Tnpo1 (Transportin-1), Mus musculus (entries 1 to 205 of 411)

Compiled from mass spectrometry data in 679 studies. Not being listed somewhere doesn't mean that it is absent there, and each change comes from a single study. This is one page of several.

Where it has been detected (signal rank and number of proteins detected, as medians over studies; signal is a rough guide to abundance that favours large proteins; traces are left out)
- embryo head — rank 290 of 7400 (1 study)
- LLC cells — rank 260 of 5500 (1 study)
- neocortex — rank 260 of 5100 (1 study)
- Hoxb8 progenitor cells — rank 270 of 4800 (1 study)
- head — rank 340 of 5800 (1 study)
- lung fibroblasts — rank 380 of 7100 (1 study)
- lens fiber cells — rank 220 of 2300 (1 study)
- B16-F10 cells — rank 410 of 7400 (1 study)
- Ba/F3 cells — rank 340 of 4900 (3 studies, 270 to 560)
- BMA3.1A7 cells — rank 380 of 5500 (1 study)
- gastruloids — rank 370 of 5000 (1 study)
- retinal progenitor cells — rank 360 of 4700 (1 study)
- muscle satellite cells — rank 270 of 2700 (1 study)
- fibroblasts — rank 440 of 6400 (2 studies, 280 to 590)
- B16 cells — rank 420 of 5600 (1 study)
- somites — rank 490 of 7500 (1 study)
- lymph node T cells — rank 480 of 7000 (1 study)
- anterior presomitic mesoderm — rank 540 of 7500 (1 study)
- pluripotent stem cells — rank 540 of 7000 (1 study)
- immortalized macrophages — rank 460 of 4900 (1 study)
- MutuDC cells — rank 530 of 6400 (1 study)
- lung adenocarcinoma cells — rank 520 of 5500 (1 study)
- iKras PDAC cells — rank 500 of 5100 (1 study)
- posterior presomitic mesoderm — rank 600 of 7400 (1 study)
- activated B cells — rank 630 of 7800 (2 studies, 540 to 710)
- Hoxb8-derived neutrophils — rank 450 of 3900 (1 study)
- cytotoxic T cells — rank 590 of 6600 (5 studies, 440 to 680)
- blood progenitor cells — rank 660 of 8300 (1 study)
- activated CD4+ T cells — rank 500 of 4600 (2 studies, 480 to 520)
- activated splenocytes — rank 530 of 5000 (1 study)
- liver endothelial cells — rank 480 of 4100 (1 study)
- embryonic stem cells — rank 530 of 4900 (26 studies, middle half 410 to 650)
- immortalized bone marrow-derived macrophages — rank 540 of 5100 (3 studies, 450 to 580)
- spleen T cells — rank 440 of 3300 (1 study)
- pericytes — rank 570 of 5000 (1 study)
- KPK cells — rank 490 of 3700 (1 study)
- spinal cord neural stem cells — rank 590 of 5400 (1 study)
- pancreatic epithelial cells — rank 590 of 5400 (1 study)
- spinal cord stem cell cultures — rank 570 of 4900 (1 study)
- kidney medullary cells — rank 530 of 4200 (1 study)
- RAW264.7 cells — rank 580 of 5100 (4 studies, 570 to 890)
- T-cell blasts — rank 530 of 4100 (1 study)
- mIMCD-3 cells — rank 580 of 5100 (2 studies, 520 to 650)
- IMG microglial cells — rank 730 of 7700 (2 studies, 690 to 770)
- cortical thymic epithelial cells — rank 450 of 2900 (1 study)
- CD8+ T cells — rank 690 of 6500 (15 studies, middle half 550 to 900)
- AML cells — rank 650 of 5600 (1 study)
- BV-2 cells — rank 670 of 6000 (5 studies, 210 to 950)
- LM3 cells — rank 670 of 5800 (1 study)
- leukemia stem cells — rank 690 of 6100 (2 studies, 640 to 740)
- CD4+ T cells — rank 700 of 6100 (9 studies, middle half 460 to 760)
- embryo — rank 670 of 5400 (2 studies, 390 to 940)
- Pfa1 cells — rank 580 of 4100 (1 study)
- spermatogonia — rank 710 of 5900 (2 studies, 580 to 840)
- skin fibroblasts — rank 690 of 5400 (1 study)
- TtT/GF cells — rank 420 of 2000 (1 study)
- CGR8 cells — rank 740 of 6000 (1 study)
- CLU177 cells — rank 620 of 4100 (1 study)
- C2C12 cells — rank 750 of 6100 (2 studies, 720 to 780)
- bone marrow pro/pre-B cells — rank 620 of 4200 (1 study)
- reticulocytes — rank 440 of 2000 (1 study)
- J774A.1 cells — rank 750 of 5900 (1 study)
- late 2-cell embryo — rank 710 of 5200 (2 studies, 670 to 760)
- MPC3 cells — rank 500 of 2500 (1 study)
- neural progenitor cells — rank 480 of 2400 (3 studies, 290 to 510)
- neural stem cells — rank 590 of 3600 (4 studies, 480 to 660)
- RIL-175 cells — rank 430 of 1900 (1 study)
- thymus — rank 880 of 7800 (3 studies, 540 to 1200)
- KP-1 cells — rank 600 of 3600 (1 study)
- muscle stem cells — rank 770 of 5900 (2 studies, 740 to 800)
- embryonic fibroblasts — rank 700 of 4800 (26 studies, middle half 530 to 920)
- Neuro-2a cells — rank 730 of 5200 (4 studies, 600 to 790)
- 2-cell embryo — rank 440 of 1800 (2 studies, 390 to 500)
- NCU10K cells — rank 620 of 3600 (1 study)
- MEF cells — rank 750 of 5100 (1 study)
- glomeruli — rank 1000 of 9700 (1 study)
- cortical projection neurons — rank 400 of 1400 (1 study)
- T cells — rank 760 of 5100 (4 studies, 650 to 1100)
- preCFU-E bone marrow progenitors — rank 710 of 4400 (1 study)
- E0771 cells — rank 830 of 6000 (1 study)
- spinal cord macrophages — rank 990 of 8400 (1 study)
- late 1-cell embryo — rank 780 of 5200 (2 studies, 710 to 860)
- MII oocytes — rank 780 of 5200 (3 studies, 640 to 800)
- cardiac outflow tract — rank 870 of 6200 (1 study)
- intestinal organoids — rank 750 of 4600 (3 studies, 700 to 960)
- bEnd.3 cells — rank 810 of 5300 (2 studies, 640 to 970)
- activated T cells — rank 530 of 2300 (1 study)
- Th2 cells — rank 940 of 7200 (2 studies, 900 to 970)
- cancer-associated fibroblasts — rank 840 of 5500 (1 study)
- 4-cell embryo — rank 470 of 1700 (4 studies, 320 to 630)
- forebrain — rank 980 of 7600 (1 study)
- tail tendon — rank 550 of 2300 (1 study)
- calvarial osteoblasts — rank 790 of 4800 (1 study)
- γδT17 cells — rank 900 of 6100 (1 study)
- embryonic cerebral cortex — rank 910 of 6200 (2 studies, 840 to 970)
- spleen B cells — rank 900 of 5900 (2 studies, 760 to 1000)
- naive CD4+ T cells — rank 690 of 3500 (4 studies, 540 to 970)
- AML12 cells — rank 750 of 4100 (3 studies, 710 to 840)
- 1-cell embryo — rank 530 of 2000 (2 studies, 520 to 540)
- tenocytes — rank 940 of 6200 (1 study)
- 3T3-L1 adipocytes — rank 650 of 3000 (1 study)
- B cells — rank 930 of 6000 (3 studies, 260 to 930)
- oocytes and preimplantation embryos — rank 610 of 2600 (1 study)
- primary myoblasts — rank 850 of 5000 (2 studies, 680 to 1000)
- Y1 cells — rank 700 of 3400 (1 study)
- ileum — rank 940 of 6100 (1 study)
- blastocyst — rank 800 of 4300 (4 studies, 620 to 950)
- ovary — rank 1000 of 6900 (2 studies, 970 to 1100)
- morula — rank 600 of 2400 (4 studies, 320 to 750)
- lung neutrophils — rank 780 of 4000 (2 studies, 690 to 860)
- 8-cell embryo — rank 540 of 1900 (4 studies, 320 to 700)
- orthotopic ovarian tumor — rank 380 of 930 (1 study)
- preMegE bone marrow progenitors — rank 810 of 4200 (1 study)
- lung tumor — rank 890 of 5000 (2 studies, 710 to 1100)
- induced regulatory T cells — rank 780 of 3800 (1 study)
- distal colon — rank 980 of 6000 (1 study)
- PMJ2-R cells — rank 240 of 370 (1 study)
- Pfa1 embryonic fibroblasts — rank 560 of 1900 (1 study)
- NIH-3T3 cells — rank 890 of 4600 (8 studies, middle half 550 to 940)
- mammary tumor cells — rank 680 of 2700 (1 study)
- naive CD8+ T cells — rank 910 of 4700 (2 studies, 570 to 1200)
- splenic CD4+ T cells — rank 540 of 1700 (1 study)
- J774A.1 cells (Mus musculus with Mycobacterium smegmatis) — rank 260 of 390 (1 study)
- proximal colon — rank 1000 of 5900 (1 study)
- midbrain — rank 950 of 5100 (1 study)
- round spermatids — rank 1000 of 6100 (2 studies, 1000 to 1100)
- neural retina — rank 1100 of 6200 (2 studies, 920 to 1200)
- dendritic cells — rank 320 of 560 (1 study)
- hepatoma cells — rank 1300 of 8600 (1 study)
- preosteoclasts — rank 1000 of 5600 (1 study)
- bone marrow neutrophils — rank 840 of 3700 (4 studies, 550 to 1400)
- testis — rank 1000 of 5200 (9 studies, middle half 870 to 1300)
- back skin — rank 840 of 3600 (1 study)
- spermatocytes — rank 1200 of 7000 (1 study)
- spleen — rank 1100 of 6300 (12 studies, middle half 820 to 1300)
- cortical neurons (Mus musculus with West Nile virus) — rank 990 of 4800 (1 study)
- glomerular endothelial cells — rank 900 of 4000 (1 study)
- podocytes — rank 1100 of 5500 (2 studies, 930 to 1200)
- pancreatic cancer cells — rank 1200 of 7100 (1 study)
- cardiac endothelial cells — rank 680 of 2100 (1 study)
- forepaw — rank 870 of 3500 (1 study)
- microglia — rank 1100 of 5600 (10 studies, middle half 850 to 1200)
- Hepa 1-6 cells — rank 1200 of 6100 (2 studies, 870 to 1500)
- blood myeloid cells — rank 1200 of 6000 (1 study)
- nucleus accumbens — rank 1100 of 5400 (1 study)
- retina — rank 930 of 3800 (14 studies, middle half 860 to 1300)
- lymph node fibroblastic reticular cells — rank 810 of 2800 (1 study)
- metaphase II oocytes — rank 630 of 1600 (1 study)
- natural killer cells — rank 1000 of 4600 (2 studies, 920 to 1200)
- germinal vesicle oocytes — rank 960 of 3800 (2 studies, 850 to 1100)
- ML-1 cells — rank 1300 of 7000 (1 study)
- peritoneal exudate cells — rank 1100 of 4700 (1 study)
- Th17 cells — rank 1100 of 4600 (2 studies, 980 to 1200)
- colon (Mus musculus with Citrobacter rodentium) — rank 1100 of 4700 (1 study)
- marginal zone B cells — rank 1100 of 4900 (1 study)
- splenic marginal zone B cells — rank 1100 of 4900 (1 study)
- pancreatic islets — rank 1200 of 5900 (5 studies, 810 to 1600)
- small cell lung cancer cells — rank 1200 of 5700 (1 study)
- alveolar type 2 cells — rank 980 of 3700 (1 study)
- bone marrow — rank 1100 of 4400 (4 studies, 1000 to 1400)
- peritoneal macrophages — rank 1300 of 6800 (1 study)
- cortical cultures (Mus musculus with Human alphaherpesvirus 1) — rank 1000 of 4100 (1 study)
- gastric epithelial cells — rank 1100 of 4400 (1 study)
- hematopoietic progenitor cells — rank 1300 of 6600 (1 study)
- primary neurons — rank 1600 of 9200 (1 study)
- bone marrow monocytes — rank 1100 of 4100 (1 study)
- peritoneal mast cells — rank 1100 of 4700 (1 study)
- oocytes — rank 870 of 2800 (6 studies, 440 to 1500)
- N9 microglia — rank 1300 of 6300 (1 study)
- pre-B cells — rank 920 of 3000 (2 studies, 550 to 1300)
- astrocytes — rank 1400 of 6800 (2 studies, 1200 to 1600)
- NSC-34 cells — rank 1300 of 6300 (1 study)
- kidney glomerulus — rank 1600 of 8800 (1 study)
- fetal liver HSPCs — rank 1000 of 3800 (1 study)
- cortical cultures — rank 1100 of 4200 (1 study)
- pancreas — rank 1400 of 7000 (3 studies, 870 to 1600)
- stomach — rank 1500 of 7700 (3 studies, 1300 to 1500)
- gonadal white adipocytes — rank 1500 of 7600 (1 study)
- bone marrow-derived dendritic cells — rank 1000 of 3200 (1 study)
- CT26 cells — rank 820 of 2100 (1 study)
- mast cells — rank 1500 of 6600 (1 study)
- full-grown oocytes — rank 1000 of 3200 (2 studies, 960 to 1100)
- hepatocytes — rank 1300 of 4900 (4 studies, 1000 to 2300)
- rod photoreceptors — rank 590 of 1100 (1 study)
- liver sinusoidal endothelial cells — rank 1500 of 6500 (1 study)
- bone marrow inflammatory monocytes — rank 1500 of 6700 (1 study)
- MIN6 cells — rank 1400 of 5600 (2 studies, 510 to 2300)
- C2C12 myoblasts — rank 770 of 1700 (1 study)
- thoracic aorta — rank 1700 of 7900 (1 study)
- colon epithelium (Mus musculus with Citrobacter rodentium) — rank 1500 of 6300 (1 study)
- epididymal white adipose tissue — rank 1400 of 5500 (4 studies, 1000 to 2800)
- mesangial cells — rank 1100 of 3500 (1 study)
- mini-oocytes — rank 1500 of 6000 (1 study)
- lung tumor-derived cells — rank 830 of 1800 (1 study)
- bone marrow-derived macrophages — rank 1300 of 4300 (12 studies, middle half 810 to 1600)
- submandibular gland — rank 1200 of 3900 (1 study)
- cultured hippocampal neurons — rank 1300 of 4400 (1 study)
- lung — rank 1500 of 5800 (17 studies, middle half 1200 to 2000)
- large intestine — rank 1700 of 7300 (1 study)
- diaphragm — rank 1600 of 6100 (1 study)
- glomerulus — rank 1300 of 4200 (5 studies, 730 to 4200)
- cortical GFP-negative cells — rank 1300 of 3900 (2 studies, 1100 to 1400)
- sublingual gland — rank 1300 of 3900 (1 study)
- trachea — rank 730 of 1300 (1 study)
- GT1-7 cells — rank 1200 of 3700 (1 study)